== LPE 24:1 ==

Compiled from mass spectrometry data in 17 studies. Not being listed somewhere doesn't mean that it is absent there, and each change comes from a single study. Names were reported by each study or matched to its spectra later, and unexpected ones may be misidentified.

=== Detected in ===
sciatic nerve (Mus musculus)  3 studies
blood plasma (Mus musculus)  2 studies
Bliley cells (Canis lupus familiaris)  1 study
CMT27 cells (Canis lupus familiaris)  1 study
DH82 cells (Canis lupus familiaris)  1 study
OS24 cells (Canis lupus familiaris)  1 study
OSA8 cells (Canis lupus familiaris)  1 study
PARKS cells (Canis lupus familiaris)  1 study
STSA-1 cells (Canis lupus familiaris)  1 study
Tyler1 cells (Canis lupus familiaris)  1 study
Tyler2 cells (Canis lupus familiaris)  1 study
HEK293 cells (Homo sapiens)  1 study
Huh7 cells (Homo sapiens)  1 study
esophagus (Homo sapiens)  1 study
22Rv1 cells (Homo sapiens)  1 study
A549 cells (Homo sapiens)  1 study
A549 cells (Homo sapiens with Rickettsia parkeri)  1 study
MCF-7 cells (Homo sapiens)  1 study
MIA PaCa-2 cells (Homo sapiens)  1 study
RCC4 cells (Homo sapiens)  1 study
retina (Mus musculus)  1 study
kidney (Mus musculus)  1 study
dorsal root ganglion (Mus musculus)  1 study
bone marrow-derived macrophages (Mus musculus)  1 study
spleen (Myotis lucifugus)  1 study
spleen (Myotis lucifugus with Pseudogymnoascus destructans)  1 study
white adipose tissue (Myotis lucifugus)  1 study
distal colon (Rattus norvegicus)  1 study
intestinal neoplasm (Rattus norvegicus)  1 study

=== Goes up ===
tumor vs no tumor, without fish oil, in distal colon of rats: 9.6× (n=3)

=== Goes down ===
LPS plus IFNγ vs untreated, in bone marrow-derived macrophages from mice: 4.6× (n=4)
esophageal adenocarcinoma vs healthy normal esophagus, in esophageal biopsy tissue from patients: 2.6× (n=10)